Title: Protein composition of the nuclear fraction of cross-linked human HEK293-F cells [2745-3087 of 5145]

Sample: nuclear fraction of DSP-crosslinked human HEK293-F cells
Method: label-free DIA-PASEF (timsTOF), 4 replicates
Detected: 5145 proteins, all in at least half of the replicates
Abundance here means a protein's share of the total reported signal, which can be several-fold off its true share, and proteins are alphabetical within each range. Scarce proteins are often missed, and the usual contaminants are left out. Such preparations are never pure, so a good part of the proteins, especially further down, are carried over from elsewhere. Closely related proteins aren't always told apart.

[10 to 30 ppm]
AAR2 (Protein AAR2 homolog)
ADAMTS1 (A disintegrin and metalloproteinase with thrombospondin motifs 1)  usual location: secreted and extracellular space
ADH5 (Alcohol dehydrogenase class-3)  usual location: cytoplasm
ADISSP (Adipose-secreted signaling protein)  usual location: secreted
AK6 (Adenylate kinase isoenzyme 6)  usual location: cytoplasm and nucleus
ALDH5A1 (Succinate-semialdehyde dehydrogenase, mitochondrial)  usual location: mitochondrion
ANAPC2 (Anaphase-promoting complex subunit 2)
ANAPC5 (Anaphase-promoting complex subunit 5)  usual location: nucleus and cytoplasm
APOBEC3B (DNA dC->dU-editing enzyme APOBEC-3B)  usual location: nucleus
APOOL (MICOS complex subunit MIC27)  usual location: mitochondrion
ARB2A (Cotranscriptional regulator ARB2A)  usual location: nucleus and cytoplasm
ARF6 (ADP-ribosylation factor 6)  usual location: cytoplasm and cytosol
ARL2 (ADP-ribosylation factor-like protein 2)  usual location: mitochondrion and cytoplasm
ASF1A (Histone chaperone ASF1A)  usual location: nucleus and chromosome
ASF1B (Histone chaperone ASF1B)  usual location: nucleus and cytoplasm
ATF3 (Cyclic AMP-dependent transcription factor ATF-3)  usual location: nucleus
ATP13A1 (Endoplasmic reticulum transmembrane helix translocase)  usual location: endoplasmic reticulum
ATP6V1D (V-type proton ATPase subunit D)  usual location: membrane and cytoplasmic vesicle
ATP6V1E1 (V-type proton ATPase subunit E 1)  usual location: apical cell membrane and cytoplasmic vesicle
ATP6V1H (V-type proton ATPase subunit H)  usual location: cytoplasmic vesicle and clathrin-coated vesicle membrane
ATXN10 (Ataxin-10)  usual location: cytoplasm and perinuclear region
ATXN2 (Ataxin-2)  usual location: cytoplasm
AUP1 (Lipid droplet-regulating VLDL assembly factor AUP1)  usual location: endoplasmic reticulum and lipid droplet
B3GALT6 (Beta-1,3-galactosyltransferase 6)  usual location: Golgi
B4DLN1 (Mitochondrial dicarboxylate carrier)
BAG3 (BAG family molecular chaperone regulator 3)  usual location: nucleus and cytoplasm
BAG4 (BAG family molecular chaperone regulator 4)  usual location: cytoplasm
BANP (Protein BANP)
BCKDK (Branched-chain alpha-ketoacid dehydrogenase kinase)  usual location: mitochondrion
BET1 (BET1 homolog)  usual location: endoplasmic reticulum and Golgi
BICD2 (Protein bicaudal D homolog 2)  usual location: Golgi and cytoplasm
BMP2K (BMP-2-inducible protein kinase)  usual location: nucleus
BRPF3 (Bromodomain and PHD finger-containing protein 3)  usual location: nucleus
BTF3L4 (Transcription factor BTF3 homolog 4)
C2CD5 (C2 domain-containing protein 5)  usual location: cytoplasmic vesicle membrane and cytoplasm
C2orf49 (Ashwin)  usual location: nucleus
CABIN1 (Calcineurin-binding protein cabin-1)  usual location: nucleus
CASK (Peripheral plasma membrane protein CASK)  usual location: nucleus and cytoplasm
CCDC59 (Thyroid transcription factor 1-associated protein 26)  usual location: nucleus
CCDC6 (Coiled-coil domain-containing protein 6)  usual location: cytoplasm and cytoskeleton
CCDC71 (Coiled-coil domain-containing protein 71)
CCDC9 (Coiled-coil domain-containing protein 9)
CD109 (CD109 antigen)  usual location: cell membrane
CDK5RAP3 (CDK5 regulatory subunit-associated protein 3)  usual location: endoplasmic reticulum and cytoplasm
CDKN2A (Cyclin-dependent kinase inhibitor 2A)  usual location: cytoplasm and nucleus
CENATAC (Centrosomal AT-AC splicing factor)  usual location: cytoplasm and cytoskeleton
CEP44 (Centrosomal protein of 44 kDa)  usual location: cytoplasm and cytoskeleton
CHEK2 (Serine/threonine-protein kinase Chk2)  usual location: nucleus and pml body
CIAPIN1 (Anamorsin)  usual location: cytoplasm and nucleus
CIR1 (Corepressor interacting with RBPJ 1)  usual location: nucleus and cytoplasm
CLPTM1L (Lipid scramblase CLPTM1L)  usual location: endoplasmic reticulum
CLSPN (Claspin)  usual location: nucleus
CNOT3 (CCR4-NOT transcription complex subunit 3)  usual location: cytoplasm and nucleus
COG1 (Conserved oligomeric Golgi complex subunit 1)  usual location: Golgi
COG5 (Conserved oligomeric Golgi complex subunit 5)
COG8 (Conserved oligomeric Golgi complex subunit 8)  usual location: Golgi
COPZ1 (Coatomer subunit zeta-1)  usual location: cytoplasm and Golgi
CPD (Carboxypeptidase D)  usual location: cell membrane
CSK (Tyrosine-protein kinase CSK)  usual location: cytoplasm and cell membrane
CSNK1G3 (Casein kinase I isoform gamma-3)  usual location: cytoplasm
CSTB (Cystatin-B)  usual location: cytoplasm and nucleus
CUL4A (Cullin-4A)
CUL5 (Cullin-5)  usual location: nucleus
CUL7 (Cullin-7)  usual location: cytoplasm and cytoskeleton
CWF19L2 (CWF19-like protein 2)
DCTN4 (Dynactin subunit 4)  usual location: cytoplasm and cytoskeleton
DCUN1D1 (DCN1-like protein 1)  usual location: nucleus and cytoplasm
DDB2 (DNA damage-binding protein 2)  usual location: nucleus and chromosome
DDRGK1 (DDRGK domain-containing protein 1)  usual location: endoplasmic reticulum
DDX55 (ATP-dependent RNA helicase DDX55)  usual location: nucleus and nucleoplasm
DENND10 (DENN domain-containing protein 10)  usual location: late endosome
DHCR7 (7-dehydrocholesterol reductase)  usual location: endoplasmic reticulum
DHX57 (Putative ATP-dependent RNA helicase DHX57)
DNAJC10 (DnaJ homolog subfamily C member 10)  usual location: endoplasmic reticulum
DNAJC17 (DnaJ homolog subfamily C member 17)  usual location: cytoplasm and nucleus
DOCK11 (Dedicator of cytokinesis protein 11)
DRAP1 (Dr1-associated corepressor)  usual location: nucleus
DUS1L (tRNA-dihydrouridine(16/17) synthase [NAD(P)(+)]-like)  usual location: cytoplasm and nucleus
DUS2 (tRNA-dihydrouridine(20) synthase [NAD(P)+]-like)  usual location: cytoplasm and endoplasmic reticulum
DUSP11 (RNA/RNP complex-1-interacting phosphatase)  usual location: nucleus
DUSP3 (Dual specificity protein phosphatase 3)  usual location: nucleus and cytoplasm
E2F6 (Transcription factor E2F6)  usual location: nucleus
E9PSI1 (Transmembrane 9 superfamily member)
ECI1 (Enoyl-CoA delta isomerase 1, mitochondrial)  usual location: mitochondrion
ECPAS (Proteasome adapter and scaffold protein ECM29)  usual location: endoplasmic reticulum and endosome
EDC3 (Enhancer of mRNA-decapping protein 3)  usual location: cytoplasm and p-body
EFR3A (Protein EFR3 homolog A)  usual location: cell membrane and cytoplasm
EIF5B (Eukaryotic translation initiation factor 5B)  usual location: cytoplasm
ELF2 (ETS-related transcription factor Elf-2)  usual location: nucleus
ELP1 (Elongator complex protein 1)  usual location: cytoplasm and nucleus
ELP3 (Elongator complex protein 3)  usual location: cytoplasm and nucleus
EMC10 (ER membrane protein complex subunit 10)  usual location: endoplasmic reticulum and secreted
EMC4 (ER membrane protein complex subunit 4)  usual location: endoplasmic reticulum
EMC7 (Endoplasmic reticulum membrane protein complex subunit 7)  usual location: endoplasmic reticulum
ENGASE (Cytosolic endo-beta-N-acetylglucosaminidase)  usual location: cytoplasm and cytosol
ERCC6 (DNA excision repair protein ERCC-6)  usual location: nucleus and chromosome
ERGIC3 (Endoplasmic reticulum-Golgi intermediate compartment protein 3)  usual location: endoplasmic reticulum and Golgi
EXTL2 (Exostosin-like 2)  usual location: endoplasmic reticulum and secreted
EYA3 (Protein phosphatase EYA3)  usual location: cytoplasm and nucleus
FANCA (Fanconi anemia group A protein)  usual location: nucleus and cytoplasm
FBXO28 (F-box only protein 28)  usual location: chromosome and centromere
FCF1 (rRNA-processing protein FCF1 homolog)  usual location: nucleus and nucleolus
FDPS (Farnesyl pyrophosphate synthase)  usual location: cytoplasm
FIBP (Acidic fibroblast growth factor intracellular-binding protein)  usual location: nucleus and endomembrane system
FMNL2 (Formin-like protein 2)  usual location: cytoplasm
FN3KRP (Ketosamine-3-kinase)
FOXP2 (Forkhead box protein P2)  usual location: nucleus
FUT8 (Alpha-(1,6)-fucosyltransferase)  usual location: Golgi
FXR2 (FMR1 autosomal homolog 2)
GAK (Cyclin-G-associated kinase)  usual location: cytoplasm and perinuclear region
GAPVD1 (GTPase-activating protein and VPS9 domain-containing protein 1)  usual location: membrane and endosome
GARS1 (Glycine--tRNA ligase)  usual location: cytoplasm and cell projection
GATA4 (Transcription factor GATA-4)  usual location: nucleus
GCC2 (GRIP and coiled-coil domain-containing protein 2)  usual location: cytoplasm and Golgi
GINS1 (DNA replication complex GINS protein PSF1)  usual location: nucleus and chromosome
GINS4 (DNA replication complex GINS protein SLD5)  usual location: nucleus and chromosome
GIPC1 (PDZ domain-containing protein GIPC1)  usual location: cytoplasm and membrane
GMDS (GDP-mannose 4,6 dehydratase)
GNB4 (Guanine nucleotide-binding protein subunit beta-4)
GNL1 (Guanine nucleotide-binding protein-like 1)
GOLGA7 (Golgin subfamily A member 7)  usual location: Golgi
GOLM2 (Protein GOLM2)  usual location: membrane
GPALPP1 (GPALPP motifs-containing protein 1)
GPX1 (Glutathione peroxidase 1)  usual location: cytoplasm and mitochondrion
GTF2H3 (General transcription factor IIH subunit 3)  usual location: nucleus
HCFC2 (Host cell factor 2)  usual location: cytoplasm and nucleus
HES1 (Transcription factor HES-1)  usual location: nucleus
HINT1 (Adenosine 5'-monophosphoramidase HINT1)  usual location: cytoplasm and nucleus
HIP1 (Huntingtin-interacting protein 1)  usual location: cytoplasm and nucleus
HK2 (Hexokinase-2)  usual location: mitochondrion and cytoplasm
HLA-B (HLA class I histocompatibility antigen, B alpha chain)  usual location: cell membrane and endoplasmic reticulum
HMBS (Porphobilinogen deaminase)  usual location: cytoplasm and cytosol
IDH1 (Isocitrate dehydrogenase [NADP] cytoplasmic)  usual location: cytoplasm and cytosol
IGBP1 (Immunoglobulin-binding protein 1)  usual location: cytoplasm
ITGB1 (Integrin beta-1)  usual location: cell membrane and cell projection
ITPR1 (Inositol 1,4,5-trisphosphate-gated calcium channel ITPR1)  usual location: endoplasmic reticulum and cytoplasmic vesicle
JMJD1C (Probable JmjC domain-containing histone demethylation protein 2C)  usual location: nucleus
JPH1 (Junctophilin-1)  usual location: cell membrane and endoplasmic reticulum
JPT2 (Jupiter microtubule associated homolog 2)  usual location: cytoplasm and nucleus
KAT2A (Histone acetyltransferase KAT2A)  usual location: nucleus and chromosome
KAT8 (Histone acetyltransferase KAT8)  usual location: nucleus and chromosome
KCTD18 (BTB/POZ domain-containing protein KCTD18)
KLC1 (Kinesin light chain 1)  usual location: cell projection and growth cone
KMT2C (Histone-lysine N-methyltransferase 2C)  usual location: nucleus
KNL1 (Outer kinetochore KNL1 complex subunit KNL1)  usual location: nucleus and chromosome
LANCL2 (LanC-like protein 2)  usual location: nucleus and cytoplasm
LGALS3BP (Galectin-3-binding protein)  usual location: secreted and extracellular space
LONRF2 (LON peptidase N-terminal domain and RING finger protein 2)
LSAMP (Limbic system-associated membrane protein)  usual location: cell membrane
LSR (Lipolysis-stimulated lipoprotein receptor)  usual location: cell membrane and cell junction
LUZP1 (Leucine zipper protein 1)  usual location: cytoplasm and cytoskeleton
MAGT1 (Dolichyl-diphosphooligosaccharide--protein glycosyltransferase subunit MAGT1)  usual location: cell membrane and endoplasmic reticulum
MAP7 (Ensconsin)  usual location: cytoplasm and perinuclear region
MAPK9 (Mitogen-activated protein kinase 9)  usual location: cytoplasm and nucleus
MBOAT7 (Membrane-bound acylglycerophosphatidylinositol O-acyltransferase MBOAT7)  usual location: endoplasmic reticulum
MCU (Calcium uniporter protein, mitochondrial)  usual location: mitochondrion
MED26 (Mediator of RNA polymerase II transcription subunit 26)  usual location: nucleus
MFF (Mitochondrial fission factor)  usual location: mitochondrion and peroxisome
MGAT1 (Alpha-1,3-mannosyl-glycoprotein 2-beta-N-acetylglucosaminyltransferase)  usual location: Golgi and cytoplasm
MGAT2 (Alpha-1,6-mannosyl-glycoprotein 2-beta-N-acetylglucosaminyltransferase)  usual location: Golgi
MIB1 (E3 ubiquitin-protein ligase MIB1)  usual location: cytoplasm and cytoskeleton
MIDEAS (Mitotic deacetylase associated SANT domain protein)
MKRN2 (E3 ubiquitin-protein ligase makorin-2)  usual location: cytoplasm and nucleus
MMS22L (Protein MMS22-like)  usual location: nucleus and chromosome
MOB1B (MOB kinase activator 1B)  usual location: cytoplasm and nucleus
MPDZ (Multiple PDZ domain protein)  usual location: cell membrane and apical cell membrane
MPP1 (55 kDa erythrocyte membrane protein)  usual location: cell membrane and cell projection
MRPL16 (Large ribosomal subunit protein uL16m)  usual location: mitochondrion
MRPS11 (Small ribosomal subunit protein uS11m)  usual location: mitochondrion
MRPS5 (Small ribosomal subunit protein uS5m)  usual location: mitochondrion
MSANTD4 (Myb/SANT-like DNA-binding domain-containing protein 4)
MSL1 (Male-specific lethal 1 homolog)  usual location: nucleus and nucleoplasm
MSX2 (Homeobox protein MSX-2)  usual location: nucleus
MTHFD2 (Bifunctional methylenetetrahydrofolate dehydrogenase/cyclohydrolase, mitochondrial)  usual location: mitochondrion
MYH14 (Myosin-14)
NAA15 (N-alpha-acetyltransferase 15, NatA auxiliary subunit)  usual location: cytoplasm and nucleus
NAMPT (Nicotinamide phosphoribosyltransferase)  usual location: nucleus and cytoplasm
NEK7 (Serine/threonine-protein kinase Nek7)  usual location: nucleus and cytoplasm
NFATC2IP (NFATC2-interacting protein)  usual location: nucleus and cytoplasm
NHERF2 (Na(+)/H(+) exchange regulatory cofactor NHE-RF2)  usual location: endomembrane system and nucleus
NISCH (Nischarin)  usual location: cell membrane and cytoplasm
NKAPD1 (Uncharacterized protein NKAPD1)
NMNAT1 (Nicotinamide/nicotinic acid mononucleotide adenylyltransferase 1)  usual location: nucleus
NMT1 (Glycylpeptide N-tetradecanoyltransferase 1)  usual location: cytoplasm and cytosol
NNT (NAD(P) transhydrogenase, mitochondrial)  usual location: mitochondrion
NPAT (Protein NPAT)  usual location: nucleus and cajal body
NPEPPS (Puromycin-sensitive aminopeptidase)  usual location: cytoplasm and cytosol
NSL1 (Kinetochore-associated protein NSL1 homolog)  usual location: nucleus and chromosome
NSUN5 (28S rRNA (cytosine-C(5))-methyltransferase)  usual location: nucleus and nucleolus
NT5DC2 (5'-nucleotidase domain-containing protein 2)  usual location: cytoplasm
NUCB2 (Nucleobindin-2)  usual location: Golgi and membrane
NXT1 (NTF2-related export protein 1)  usual location: nucleus and cytoplasm
OGA (Protein O-GlcNAcase)  usual location: nucleus and cytoplasm
OGDH (2-oxoglutarate dehydrogenase complex component E1)  usual location: mitochondrion and nucleus
OSBPL9 (Oxysterol-binding protein-related protein 9)  usual location: late endosome membrane and Golgi
OSGEP (tRNA N6-adenosine threonylcarbamoyltransferase)  usual location: cytoplasm and nucleus
P4HA1 (Prolyl 4-hydroxylase subunit alpha-1)  usual location: endoplasmic reticulum
PAAF1 (Proteasomal ATPase-associated factor 1)
PAFAH1B2 (Platelet-activating factor acetylhydrolase IB subunit alpha2)  usual location: cytoplasm
PAK2 (Serine/threonine-protein kinase PAK 2)  usual location: cytoplasm and nucleus
PALS1 (Protein PALS1)  usual location: Golgi and cell membrane
PAM16 (Coronin)
PAWR (PRKC apoptosis WT1 regulator protein)  usual location: cytoplasm and nucleus
PAX6 (Paired box protein Pax-6)  usual location: nucleus
PCBD1 (Pterin-4-alpha-carbinolamine dehydratase)  usual location: cytoplasm and nucleus
PCBP4 (Poly(rC)-binding protein 4)  usual location: cytoplasm
PFAS (Phosphoribosylformylglycinamidine synthase)  usual location: cytoplasm
PFKP (ATP-dependent 6-phosphofructokinase, platelet type)  usual location: cytoplasm
PGM1 (Phosphoglucomutase-1)  usual location: cytoplasm
PHLDB2 (Pleckstrin homology-like domain family B member 2)  usual location: cytoplasm and cell cortex
PIP4K2A (Phosphatidylinositol 5-phosphate 4-kinase type-2 alpha)  usual location: cell membrane and nucleus
PIR (Pirin)  usual location: nucleus and cytoplasm
PITX1 (Pituitary homeobox 1)  usual location: nucleus
PKNOX1 (Homeobox protein PKNOX1)  usual location: nucleus
PLAA (Phospholipase A-2-activating protein)  usual location: nucleus and cytoplasm
PMS1 (PMS1 protein homolog 1)  usual location: nucleus
PNPO (Pyridoxine-5'-phosphate oxidase)
PNPT1 (Polyribonucleotide nucleotidyltransferase 1, mitochondrial)  usual location: cytoplasm and mitochondrion
POM121 (Nuclear envelope pore membrane protein POM 121)  usual location: nucleus and nuclear pore complex
POP5 (Ribonuclease P/MRP protein subunit POP5)  usual location: nucleus and nucleolus
PPA2 (Inorganic pyrophosphatase 2, mitochondrial)  usual location: mitochondrion
PPME1 (Protein phosphatase methylesterase 1)
PRDM2 (PR domain zinc finger protein 2)  usual location: nucleus
PRKAA1 (5'-AMP-activated protein kinase catalytic subunit alpha-1)  usual location: cytoplasm and nucleus
PRKACA (cAMP-dependent protein kinase catalytic subunit alpha)  usual location: cytoplasm and cell membrane
PRKCSH (Glucosidase 2 subunit beta)  usual location: endoplasmic reticulum
PRMT6 (Protein arginine N-methyltransferase 6)  usual location: nucleus
PRRC2B (Protein PRRC2B)
PSAT1 (Phosphoserine aminotransferase)
PSME1 (Proteasome activator complex subunit 1)
PSMF1 (Proteasome inhibitor PI31 subunit)  usual location: cytoplasm and endoplasmic reticulum
PTK7 (Inactive tyrosine-protein kinase 7)  usual location: membrane and cell junction
PUSL1 (tRNA pseudouridine synthase-like 1)
QPCTL (Glutaminyl-peptide cyclotransferase-like protein)  usual location: Golgi
RAB13 (Ras-related protein Rab-13)  usual location: cell membrane and cytoplasmic vesicle membrane
RAB2A (Ras-related protein Rab-2A)  usual location: endoplasmic reticulum and melanosome
RAB4A (Ras-related protein Rab-4A)  usual location: membrane and cytoplasm
RAB5B (Ras-related protein Rab-5B)  usual location: cell membrane and early endosome membrane
RAB9A (Ras-related protein Rab-9A)  usual location: cell membrane and endoplasmic reticulum
RAD54B (DNA repair and recombination protein RAD54B)  usual location: nucleus
RAP1B (Ras-related protein Rap-1b)  usual location: cell membrane and cytoplasm
RBPMS2 (RNA-binding protein with multiple splicing 2)  usual location: cytoplasm and nucleus
RCN1 (Reticulocalbin-1)  usual location: endoplasmic reticulum
RERE (Arginine-glutamic acid dipeptide repeats protein)  usual location: nucleus
RFLNB (Refilin-B)  usual location: cytoplasm and cytoskeleton
RFX1 (MHC class II regulatory factor RFX1)  usual location: nucleus
RFX5 (DNA-binding protein RFX5)  usual location: nucleus
RGPD8 (RANBP2-like and GRIP domain-containing protein 8)
RNF138 (E3 ubiquitin-protein ligase RNF138)  usual location: chromosome
RNF214 (RING finger protein 214)
ROCK2 (Rho-associated protein kinase 2)  usual location: cytoplasm and cell membrane
RP2 (Protein XRP2)  usual location: cell membrane and cell projection
RPS6KA3 (Ribosomal protein S6 kinase alpha-3)  usual location: nucleus and cytoplasm
RRAGA (Ras-related GTP-binding protein A)  usual location: cytoplasm and nucleus
RRAGC (Ras-related GTP-binding protein C)  usual location: cytoplasm and nucleus
RREB1 (Ras-responsive element-binding protein 1)  usual location: nucleus
RSBN1 (Lysine-specific demethylase 9)  usual location: nucleus
RTF2 (Replication termination factor 2)  usual location: chromosome
RUFY1 (RUN and FYVE domain-containing protein 1)  usual location: early endosome membrane
RUNX1 (Runt-related transcription factor 1)  usual location: nucleus
SBDS (Ribosome maturation protein SBDS)  usual location: cytoplasm and nucleus
SBF1 (SET binding factor 1)
SBNO1 (Protein strawberry notch homolog 1)  usual location: nucleus
SCAMP3 (Secretory carrier-associated membrane protein 3)  usual location: membrane
SCYL1 (N-terminal kinase-like protein)  usual location: cytoplasm and cytoskeleton
SEC63 (Translocation protein SEC63 homolog)  usual location: endoplasmic reticulum
SENP6 (Sentrin-specific protease 6)  usual location: nucleus
SEPTIN3 (Neuronal-specific septin-3)  usual location: cytoplasm and cytoskeleton
SHTN1 (Shootin-1)  usual location: perikaryon and cell projection
SIPA1L3 (Signal-induced proliferation-associated 1-like protein 3)  usual location: apical cell membrane
SKIC2 (Superkiller complex protein 2)  usual location: nucleus and cytoplasm
SKIC3 (Superkiller complex protein 3)  usual location: cytoplasm and nucleus
SLC12A2 (Solute carrier family 12 member 2)  usual location: basolateral cell membrane
SLC30A6 (Zinc transporter 6)  usual location: Golgi
SLC35E1 (Solute carrier family 35 member E1)  usual location: membrane
SLMAP (Sarcolemmal membrane-associated protein)  usual location: cell membrane and sarcolemma
SMAP2 (Stromal membrane-associated protein 2)  usual location: cytoplasm
SMN1 (Survival motor neuron protein)  usual location: nucleus and gem
SNAP29 (Synaptosomal-associated protein 29)  usual location: cytoplasm and Golgi
SNRNP35 (U11/U12 small nuclear ribonucleoprotein 35 kDa protein)  usual location: nucleus
SNX6 (Sorting nexin-6)  usual location: early endosome and early endosome membrane
SORD (Sorbitol dehydrogenase)  usual location: mitochondrion and cell projection
SPECC1 (Cytospin-B)  usual location: nucleus and membrane
SPTY2D1 (Protein SPT2 homolog)  usual location: nucleus and nucleolus
SRFBP1 (Serum response factor-binding protein 1)  usual location: cytoplasm and perinuclear region
SRP19 (Signal recognition particle 19 kDa protein)  usual location: cytoplasm and nucleus
SRP54 (Signal recognition particle subunit SRP54)  usual location: nucleus and cytoplasm
SS18 (Protein SSXT)  usual location: nucleus
STAM2 (Signal transducing adapter molecule 2)  usual location: cytoplasm and early endosome membrane
STK3 (Serine/threonine-protein kinase 3)  usual location: cytoplasm and nucleus
STX12 (Syntaxin-12)  usual location: endosome membrane and Golgi
TACO1 (Translational activator of cytochrome c oxidase 1)  usual location: mitochondrion
TAF1 (Transcription initiation factor TFIID subunit 1)  usual location: nucleus
TBPL1 (TATA box-binding protein-like 1)  usual location: cytoplasm and nucleus
TCF3 (Transcription factor E2-alpha)  usual location: nucleus
TFAP4 (Transcription factor AP-4)  usual location: nucleus
TFB1M (Dimethyladenosine transferase 1, mitochondrial)  usual location: mitochondrion
TINF2 (TERF1-interacting nuclear factor 2)  usual location: nucleus and chromosome
TM9SF2 (Transmembrane 9 superfamily member 2)  usual location: endosome membrane and Golgi
TMEM11 (Transmembrane protein 11, mitochondrial)  usual location: mitochondrion
TNKS1BP1 (182 kDa tankyrase-1-binding protein)  usual location: nucleus and cytoplasm
TNPO2 (Transportin-2)  usual location: cytoplasm and nucleus
TPD52L1 (Tumor protein D53)
TRAPPC1 (Trafficking protein particle complex subunit 1)  usual location: Golgi and endoplasmic reticulum
TRAPPC12 (Trafficking protein particle complex subunit 12)  usual location: endoplasmic reticulum and nucleus
TRIM41 (E3 ubiquitin-protein ligase TRIM41)  usual location: cytoplasm and nucleus
TSG101 (Tumor susceptibility gene 101 protein)  usual location: cytoplasm and early endosome membrane
TSNAX (Translin-associated protein X)  usual location: cytoplasm and perinuclear region
TTC33 (Tetratricopeptide repeat protein 33)
TUBGCP2 (Gamma-tubulin complex component 2)  usual location: cytoplasm and cytoskeleton
TXLNG (Gamma-taxilin)  usual location: nucleus and cytoplasm
TYMS (Thymidylate synthase)  usual location: nucleus and cytoplasm
UBE2E2 (Ubiquitin-conjugating enzyme E2 E2)
UBE2K (Ubiquitin-conjugating enzyme E2 K)  usual location: cytoplasm
UBE2T (Ubiquitin-conjugating enzyme E2 T)  usual location: nucleus
UBE2Z (Ubiquitin-conjugating enzyme E2 Z)  usual location: cytoplasm and nucleus
UBR7 (Putative E3 ubiquitin-protein ligase UBR7)
UFL1 (E3 UFM1-protein ligase 1)  usual location: endoplasmic reticulum and cytoplasm
UHRF2 (E3 ubiquitin-protein ligase UHRF2)  usual location: nucleus and chromosome
UIMC1 (BRCA1-A complex subunit RAP80)  usual location: nucleus
USP28 (Ubiquitin carboxyl-terminal hydrolase 28)  usual location: nucleus and nucleoplasm
USP34 (Ubiquitin carboxyl-terminal hydrolase 34)
VKORC1 (vitamin-K-epoxide reductase (warfarin-sensitive))
WDR55 (WD repeat-containing protein 55)  usual location: nucleus and nucleolus
WDR73 (Integrator complex assembly factor WDR73)  usual location: cytoplasm and cytoskeleton
WDR89 (WD repeat-containing protein 89)
WNK1 (Serine/threonine-protein kinase WNK1)  usual location: cytoplasm and nucleus
WRAP53 (Telomerase Cajal body protein 1)  usual location: nucleus and cajal body
WRN (Bifunctional 3'-5' exonuclease/ATP-dependent helicase WRN)  usual location: nucleus and nucleolus
XRCC3 (DNA repair protein XRCC3)  usual location: nucleus and cytoplasm
XRCC4 (DNA repair protein XRCC4)  usual location: nucleus and chromosome
YARS1 (Tyrosine--tRNA ligase, cytoplasmic)  usual location: cytoplasm and nucleus
YTHDC2 (3'-5' RNA helicase YTHDC2)  usual location: cytoplasm and perinuclear region
ZCCHC4 (rRNA N(6)-adenosine-methyltransferase ZCCHC4)  usual location: nucleus and nucleolus
ZDHHC5 (Palmitoyltransferase ZDHHC5)  usual location: cell membrane and synapse
ZNF121 (Zinc finger protein 121)  usual location: nucleus
ZNF14 (Zinc finger protein 14)  usual location: nucleus
ZNF385A (Zinc finger protein 385A)  usual location: cytoplasm and nucleus
ZNF460 (Zinc finger protein 460)  usual location: nucleus
ZNF468 (Zinc finger protein 468)  usual location: nucleus
ZNF48 (Zinc finger protein 48)  usual location: nucleus
ZNF516 (Zinc finger protein 516)  usual location: nucleus
ZNF579 (Zinc finger protein 579)  usual location: nucleus